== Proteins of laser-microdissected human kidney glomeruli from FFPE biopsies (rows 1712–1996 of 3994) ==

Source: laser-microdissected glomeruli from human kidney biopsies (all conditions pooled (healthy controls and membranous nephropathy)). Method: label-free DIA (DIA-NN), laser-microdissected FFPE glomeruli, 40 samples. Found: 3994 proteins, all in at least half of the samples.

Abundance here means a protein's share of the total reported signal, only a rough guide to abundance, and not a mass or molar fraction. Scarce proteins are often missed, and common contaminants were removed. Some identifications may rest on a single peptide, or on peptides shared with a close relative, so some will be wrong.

rank	gene_name	protein	abundance (ppm)
1712	FAHD2A	Oxaloacetate tautomerase FAHD2A, mitochondrial	0.0031
1713	LIN7C	Protein lin-7 homolog C	0.0031
1714	VASN	Vasorin	0.0031
1715	PTPN11	Tyrosine-protein phosphatase non-receptor type 11	0.0031
1716	SAFB	Scaffold attachment factor B1	0.0031
1717	PHIP	PH-interacting protein	0.0031
1718	LTBP4	Latent-transforming growth factor beta-binding protein 4	0.0031
1719	SPCS3	Signal peptidase complex subunit 3	0.0031
1720	PRKRA	Interferon-inducible double-stranded RNA-dependent protein kinase activator A	0.0031
1721	ASL	Argininosuccinate lyase	0.0031
1722	SACM1L	Phosphatidylinositol-3-phosphatase SAC1	0.0031
1723	D2HGDH	D-2-hydroxyglutarate dehydrogenase, mitochondrial	0.0031
1724	RFTN1	Raftlin	0.0031
1725	PROCR	Endothelial protein C receptor	0.0031
1726	PLXNB2	Plexin-B2	0.0031
1727	RBM14	RNA-binding protein 14	0.0031
1728	CTSV	Cathepsin L2	0.0031
1729	MECP2	Methyl-CpG-binding protein 2	0.0031
1730	NEDD4	E3 ubiquitin-protein ligase NEDD4	0.0031
1731	GSTZ1	Maleylacetoacetate isomerase	0.0031
1732	GOLIM4	Golgi integral membrane protein 4	0.0031
1733	TFG	Protein TFG	0.0031
1734	PAPLN	Papilin	0.0031
1735	HINT3	Adenosine 5'-monophosphoramidase HINT3	0.0031
1736	SNX3	Sorting nexin-3	0.0031
1737	PTK7	Inactive tyrosine-protein kinase 7	0.0031
1738	HLA-B	HLA class I histocompatibility antigen, B alpha chain	0.0031
1739	HECTD3	E3 ubiquitin-protein ligase HECTD3	0.003
1740	TMEM205	Transmembrane protein 205	0.003
1741	SLC27A1	Long-chain fatty acid transport protein 1	0.003
1742	MIOX	Inositol oxygenase	0.003
1743	ENDOD1	Endonuclease domain-containing 1 protein	0.003
1744	NME3	Nucleoside diphosphate kinase 3	0.003
1745	HDGFL3	Hepatoma-derived growth factor-related protein 3	0.003
1746	MAN2B1	Lysosomal alpha-mannosidase	0.003
1747	SNX9	Sorting nexin-9	0.003
1748	RABGGTB	Geranylgeranyl transferase type-2 subunit beta	0.003
1749	SNRPB2	U2 small nuclear ribonucleoprotein B''	0.003
1750	CAMK2D	Calcium/calmodulin-dependent protein kinase type II subunit delta	0.003
1751	MRPS36		0.003
1752	GMPPA	Mannose-1-phosphate guanylyltransferase regulatory subunit alpha	0.003
1753	NAT8	N-acetyltransferase 8	0.003
1754	TWF2	Twinfilin-2	0.003
1755	SNRPA1	U2 small nuclear ribonucleoprotein A'	0.003
1756	TXNRD1	Thioredoxin reductase 1, cytoplasmic	0.003
1757	FKBP10	Peptidyl-prolyl cis-trans isomerase FKBP10	0.003
1758	DYNC1I2	Cytoplasmic dynein 1 intermediate chain 2	0.003
1759	SERPINA12	Serpin A12	0.003
1760	BCKDHA	2-oxoisovalerate dehydrogenase subunit alpha, mitochondrial	0.003
1761	TXNL1	Thioredoxin-like protein 1	0.003
1762	ACSS1	Acetyl-coenzyme A synthetase 2-like, mitochondrial	0.003
1763	HDGFL2	Hepatoma-derived growth factor-related protein 2	0.003
1764	ALDH1A2	Retinal dehydrogenase 2	0.003
1765	ILDR2	Immunoglobulin-like domain-containing receptor 2	0.003
1766	ARAF	Serine/threonine-protein kinase A-Raf	0.003
1767	CUL5	Cullin-5	0.003
1768	LEMD2	LEM domain-containing protein 2	0.003
1769	DIABLO	Diablo IAP-binding mitochondrial protein	0.003
1770	PPM1G	Protein phosphatase 1G	0.003
1771	CFD	Complement factor D	0.003
1772	CORO1A	Coronin-1A	0.003
1773	RDH13	Retinol dehydrogenase 13	0.003
1774	LUZP1	Leucine zipper protein 1	0.003
1775	GLIPR2	Golgi-associated plant pathogenesis-related protein 1	0.003
1776	LCN2	Neutrophil gelatinase-associated lipocalin	0.003
1777	EEF1B2	Elongation factor 1-beta	0.003
1778	ATXN10	Ataxin-10	0.003
1779	MTFP1	Mitochondrial fission process protein 1	0.003
1780	MRPL4	Large ribosomal subunit protein uL4m	0.003
1781	NFU1	NFU1 iron-sulfur cluster scaffold homolog, mitochondrial	0.003
1782	WDFY1	WD repeat and FYVE domain-containing protein 1	0.003
1783	APIP	Methylthioribulose-1-phosphate dehydratase	0.003
1784	ISCA2	Iron-sulfur cluster assembly 2 homolog, mitochondrial	0.003
1785	DNM2	Dynamin-2	0.003
1786	PIP4K2C	Phosphatidylinositol 5-phosphate 4-kinase type-2 gamma	0.003
1787	NDUFA6	NADH dehydrogenase [ubiquinone] 1 alpha subcomplex subunit 6	0.003
1788	SLMAP	Sarcolemmal membrane-associated protein	0.003
1789	MIX23	Protein MIX23	0.003
1790	MXRA8	Matrix remodeling-associated protein 8	0.003
1791	CST3	Cystatin-C	0.003
1792	ERO1A	ERO1-like protein alpha	0.003
1793	WNK1	Serine/threonine-protein kinase WNK1	0.003
1794	SUPT5H	Transcription elongation factor SPT5	0.003
1795	CMTM6	CKLF-like MARVEL transmembrane domain-containing protein 6	0.003
1796	KIAA1217	Sickle tail protein homolog	0.003
1797	HEXIM1	Protein HEXIM1	0.003
1798	ETHE1	Persulfide dioxygenase ETHE1, mitochondrial	0.003
1799	ATP6V1B1	V-type proton ATPase subunit B, kidney isoform	0.003
1800	EXOC1	Exocyst complex component 1	0.003
1801	ARSA	Arylsulfatase A	0.003
1802	STEAP3	Metalloreductase STEAP3	0.003
1803	HSD11B2	11-beta-hydroxysteroid dehydrogenase type 2	0.003
1804	HEXB	Beta-hexosaminidase subunit beta	0.003
1805	SF3A1	Splicing factor 3A subunit 1	0.003
1806	TMEM245	Transmembrane protein 245	0.003
1807	POGLUT3	Protein O-glucosyltransferase 3	0.003
1808	PYGL	Glycogen phosphorylase, liver form	0.003
1809	ADAM17	Disintegrin and metalloproteinase domain-containing protein 17	0.003
1810	VWA8	von Willebrand factor A domain-containing protein 8	0.003
1811	GRPEL1	GrpE protein homolog 1, mitochondrial	0.003
1812	GIMAP4	GTPase IMAP family member 4	0.003
1813	PABPC1	Polyadenylate-binding protein 1	0.003
1814	PDCD6	Programmed cell death protein 6	0.003
1815	CA12	Carbonic anhydrase 12	0.0029
1816	LAMTOR5	Ragulator complex protein LAMTOR5	0.0029
1817	PAH	Phenylalanine-4-hydroxylase	0.0029
1818	TIMM50	Mitochondrial import inner membrane translocase subunit TIM50	0.0029
1819	ARFGAP2	ADP-ribosylation factor GTPase-activating protein 2	0.0029
1820	PTGFRN	Prostaglandin F2 receptor negative regulator	0.0029
1821	WIPF1	WAS/WASL-interacting protein family member 1	0.0029
1822	GOLGA2	Golgin subfamily A member 2	0.0029
1823	COMT	Catechol O-methyltransferase	0.0029
1824	ABCF3	ATP-binding cassette sub-family F member 3	0.0029
1825	NEO1	Neogenin	0.0029
1826	CTSC	Dipeptidyl peptidase 1	0.0029
1827	GUSB	Beta-glucuronidase	0.0029
1828	IGKV3D-20	Immunoglobulin kappa variable 3D-20	0.0029
1829	DERPC	Decreased expression in renal and prostate cancer protein	0.0029
1830	HLA-DPB1	HLA class II histocompatibility antigen, DP beta 1 chain	0.0029
1831	CAV1	Caveolin-1	0.0029
1832	S100A14	Protein S100-A14	0.0029
1833	UFD1	Ubiquitin recognition factor in ER-associated degradation protein 1	0.0029
1834	SNTB1	Beta-1-syntrophin	0.0029
1835	ENTPD5	Nucleoside diphosphate phosphatase ENTPD5	0.0029
1836	NEXN	Nexilin	0.0029
1837	ATAD1	Outer mitochondrial transmembrane helix translocase	0.0029
1838	MECR	Enoyl-[acyl-carrier-protein] reductase, mitochondrial	0.0029
1839	DENND4C	DENN domain-containing protein 4C	0.0029
1840	GOPC	Golgi-associated PDZ and coiled-coil motif-containing protein	0.0029
1841	MARCKS	Myristoylated alanine-rich C-kinase substrate	0.0029
1842	HDAC6	Protein deacetylase HDAC6	0.0029
1843	COL21A1	Collagen alpha-1(XXI) chain	0.0029
1844	VTI1B	Vesicle transport through interaction with t-SNAREs homolog 1B	0.0029
1845	SBF1	Myotubularin-related protein 5	0.0029
1846	LYPLA2	Acyl-protein thioesterase 2	0.0029
1847	CPSF7	Cleavage and polyadenylation specificity factor subunit 7	0.0029
1848	OAT	Ornithine aminotransferase, mitochondrial	0.0029
1849	DHX29	ATP-dependent RNA helicase DHX29	0.0029
1850	TRIP12	E3 ubiquitin-protein ligase TRIP12	0.0029
1851	TIMM22	Mitochondrial import inner membrane translocase subunit Tim22	0.0029
1852	WASHC5	WASH complex subunit 5	0.0029
1853	APOO	MICOS complex subunit MIC26	0.0029
1854	FBLN2	Fibulin-2	0.0029
1855	MTX1	Metaxin-1	0.0029
1856	SCPEP1	Retinoid-inducible serine carboxypeptidase	0.0029
1857	GPT	Alanine aminotransferase 1	0.0029
1858	SEC62	Translocation protein SEC62	0.0029
1859	ABCB7	Iron-sulfur clusters transporter ABCB7, mitochondrial	0.0029
1860	ITGA7	Integrin alpha-7	0.0029
1861	WDR26	WD repeat-containing protein 26	0.0029
1862	PELP1	Proline-, glutamic acid- and leucine-rich protein 1	0.0029
1863	PRKAR1A	cAMP-dependent protein kinase type I-alpha regulatory subunit	0.0029
1864	SORBS1	Sorbin and SH3 domain-containing protein 1	0.0029
1865	GPX4	Phospholipid hydroperoxide glutathione peroxidase GPX4	0.0029
1866	FAM151A	Protein FAM151A	0.0029
1867	PHLDB1	Pleckstrin homology-like domain family B member 1	0.0029
1868	ANK3	Ankyrin-3	0.0029
1869	WBP11	WW domain-binding protein 11	0.0029
1870	RPL19	Large ribosomal subunit protein eL19	0.0029
1871	C11orf54	Ester hydrolase C11orf54	0.0029
1872	RAB11FIP5	Rab11 family-interacting protein 5	0.0029
1873	EMC2	ER membrane protein complex subunit 2	0.0029
1874	PACSIN2	Protein kinase C and casein kinase substrate in neurons protein 2	0.0029
1875	SLC25A10	Mitochondrial dicarboxylate carrier	0.0029
1876	WDR91	WD repeat-containing protein 91	0.0029
1877	FAM98B	Protein FAM98B	0.0029
1878	TBC1D5	TBC1 domain family member 5	0.0029
1879	RAD50	DNA repair protein RAD50	0.0029
1880	CD9	CD9 antigen	0.0029
1881	KLHL42	Kelch-like protein 42	0.0029
1882	TRAPPC2L	Trafficking protein particle complex subunit 2-like protein	0.0029
1883	PPP2R5A	Serine/threonine-protein phosphatase 2A 56 kDa regulatory subunit alpha isoform	0.0029
1884	MAP2K1	Dual specificity mitogen-activated protein kinase kinase 1	0.0029
1885	LRRFIP1	Leucine-rich repeat flightless-interacting protein 1	0.0029
1886	VPS36	Vacuolar protein-sorting-associated protein 36	0.0029
1887	NAGLU	Alpha-N-acetylglucosaminidase	0.0029
1888	RPRD1B	Regulation of nuclear pre-mRNA domain-containing protein 1B	0.0029
1889	ACSL3	Fatty acid CoA ligase Acsl3	0.0029
1890	RSL1D1	Ribosomal L1 domain-containing protein 1	0.0029
1891	TCEA1	Transcription elongation factor A protein 1	0.0029
1892	UACA	Uveal autoantigen with coiled-coil domains and ankyrin repeats	0.0029
1893	SMC3	Structural maintenance of chromosomes protein 3	0.0029
1894	RASIP1	Ras-interacting protein 1	0.0029
1895	PTGES3	Prostaglandin E synthase 3	0.0029
1896	LSM8	U6 snRNA-associated Sm-like protein LSm8	0.0029
1897	TECR	Very-long-chain enoyl-CoA reductase	0.0029
1898	TPBG	Trophoblast glycoprotein	0.0029
1899	CZIB	CXXC motif containing zinc binding protein	0.0029
1900	CFL2	Cofilin-2	0.0028
1901	NDUFS8	NADH dehydrogenase [ubiquinone] iron-sulfur protein 8, mitochondrial	0.0028
1902	SLIRP	SRA stem-loop-interacting RNA-binding protein, mitochondrial	0.0028
1903	COL7A1	Collagen alpha-1(VII) chain	0.0028
1904	L2HGDH	L-2-hydroxyglutarate dehydrogenase, mitochondrial	0.0028
1905	UBE3A	Ubiquitin-protein ligase E3A	0.0028
1906	RANBP1	Ran-specific GTPase-activating protein	0.0028
1907	BCAS2	Pre-mRNA-splicing factor SPF27	0.0028
1908	CDH1	Cadherin-1	0.0028
1909	UFSP2	Ufm1-specific protease 2	0.0028
1910	PFKP	ATP-dependent 6-phosphofructokinase, platelet type	0.0028
1911	AP3D1	AP-3 complex subunit delta-1	0.0028
1912	MCRIP1	Mapk-regulated corepressor-interacting protein 1	0.0028
1913	PSMD9	26S proteasome non-ATPase regulatory subunit 9	0.0028
1914	MYH14	Myosin-14	0.0028
1915	MYH11	Myosin-11	0.0028
1916	COPZ1	Coatomer subunit zeta-1	0.0028
1917	ECPAS	Proteasome adapter and scaffold protein ECM29	0.0028
1918	VKORC1L1	Vitamin K epoxide reductase complex subunit 1-like protein 1	0.0028
1919	LRBA	Lipopolysaccharide-responsive and beige-like anchor protein	0.0028
1920	FGL2	Fibroleukin	0.0028
1921	EPB41L3	Band 4.1-like protein 3	0.0028
1922	RAB3GAP1	Rab3 GTPase-activating protein catalytic subunit	0.0028
1923	HNRNPAB	Heterogeneous nuclear ribonucleoprotein A/B	0.0028
1924	LSR	Lipolysis-stimulated lipoprotein receptor	0.0028
1925	TMED1	Transmembrane emp24 domain-containing protein 1	0.0028
1926	CASK	Peripheral plasma membrane protein CASK	0.0028
1927	NDUFA12	NADH dehydrogenase [ubiquinone] 1 alpha subcomplex subunit 12	0.0028
1928	PMVK	Phosphomevalonate kinase	0.0028
1929	TTLL12	Tubulin--tyrosine ligase-like protein 12	0.0028
1930	PRR4	Proline-rich protein 4	0.0028
1931	CXorf38	Uncharacterized protein CXorf38	0.0028
1932	ARAP1	Arf-GAP with Rho-GAP domain, ANK repeat and PH domain-containing protein 1	0.0028
1933	TYRO3	Tyrosine-protein kinase receptor TYRO3	0.0028
1934	RPL13A	Large ribosomal subunit protein uL13	0.0028
1935	YAP1	Transcriptional coactivator YAP1	0.0028
1936	CCDC50	Coiled-coil domain-containing protein 50	0.0028
1937	ARFIP1	Arfaptin-1	0.0028
1938	SERPINA4	Kallistatin	0.0028
1939	CLPB	Mitochondrial disaggregase	0.0028
1940	UNC45A	Protein unc-45 homolog A	0.0028
1941	UGT2A3	UDP-glucuronosyltransferase 2A3	0.0028
1942	PLOD3	Multifunctional procollagen lysine hydroxylase and glycosyltransferase LH3	0.0028
1943	DNAJA2	DnaJ homolog subfamily A member 2	0.0028
1944	MYO18A		0.0028
1945	HMGCS2	Hydroxymethylglutaryl-CoA synthase, mitochondrial	0.0028
1946	PTDSS1	Phosphatidylserine synthase 1	0.0028
1947	UBXN1	UBX domain-containing protein 1	0.0028
1948	HSDL1	Inactive hydroxysteroid dehydrogenase-like protein 1	0.0028
1949	GNAQ	Guanine nucleotide-binding protein G(q) subunit alpha	0.0028
1950	UGGT1	UDP-glucose:glycoprotein glucosyltransferase 1	0.0028
1951	MMUT	Methylmalonyl-CoA mutase, mitochondrial	0.0028
1952	CDH11	Cadherin-11	0.0028
1953	SNX8	Sorting nexin-8	0.0028
1954	AFG3L2	Mitochondrial inner membrane m-AAA protease component AFG3L2	0.0028
1955	NFIC	Nuclear factor 1 C-type	0.0028
1956	PAK2	Serine/threonine-protein kinase PAK 2	0.0028
1957	SMARCC2	SWI/SNF complex subunit SMARCC2	0.0028
1958	COA3	Cytochrome c oxidase assembly factor 3 homolog, mitochondrial	0.0028
1959	BCAT2	Branched-chain-amino-acid aminotransferase, mitochondrial	0.0028
1960	HNRNPH1	Heterogeneous nuclear ribonucleoprotein H	0.0028
1961	APOL2	Apolipoprotein L2	0.0028
1962	ITGA2	Integrin alpha-2	0.0028
1963	THOC6	THO complex subunit 6	0.0028
1964	SRRT	Serrate RNA effector molecule homolog	0.0028
1965	CDH2	Cadherin-2	0.0028
1966	CMPK2	UMP-CMP kinase 2, mitochondrial	0.0028
1967	PSPH	Phosphoserine phosphatase	0.0028
1968	ACOX2	Peroxisomal acyl-coenzyme A oxidase 2	0.0028
1969	RCC1	Regulator of chromosome condensation	0.0028
1970	ETF1	Eukaryotic peptide chain release factor subunit 1	0.0028
1971	RENBP	N-acylglucosamine 2-epimerase	0.0028
1972	MXRA7	Matrix-remodeling-associated protein 7	0.0028
1973	RBM12	RNA-binding protein 12	0.0028
1974	PGP	Glycerol-3-phosphate phosphatase	0.0028
1975	MRPS27	Small ribosomal subunit protein mS27	0.0028
1976	PPP2R2A	Serine/threonine-protein phosphatase 2A 55 kDa regulatory subunit B alpha isoform	0.0028
1977	SF3B1	Splicing factor 3B subunit 1	0.0028
1978	MFSD1	Lysosomal dipeptide transporter MFSD1	0.0028
1979	MYO6	Unconventional myosin-VI	0.0028
1980	NELFB	Negative elongation factor B	0.0028
1981	ITIH1	Inter-alpha-trypsin inhibitor heavy chain H1	0.0028
1982	PDXK	Pyridoxal kinase	0.0028
1983	WWC3	Protein WWC3	0.0028
1984	SLC12A4	Solute carrier family 12 member 4	0.0028
1985	SRSF5	Serine/arginine-rich splicing factor 5	0.0027
1986	SEC61A1	Protein transport protein Sec61 subunit alpha isoform 1	0.0027
1987	DNAJC13	DnaJ homolog subfamily C member 13	0.0027
1988	PATJ	InaD-like protein	0.0027
1989	FBLIM1	Filamin-binding LIM protein 1	0.0027
1990	PDCD5	Programmed cell death protein 5	0.0027
1991	PTPRG	Receptor-type tyrosine-protein phosphatase gamma	0.0027
1992	TRIP6	Thyroid receptor-interacting protein 6	0.0027
1993	LXN	Latexin	0.0027
1994	IGSF8	Immunoglobulin superfamily member 8	0.0027
1995	RPL11	Large ribosomal subunit protein uL5	0.0027
1996	ARHGEF2	Rho guanine nucleotide exchange factor 2	0.0027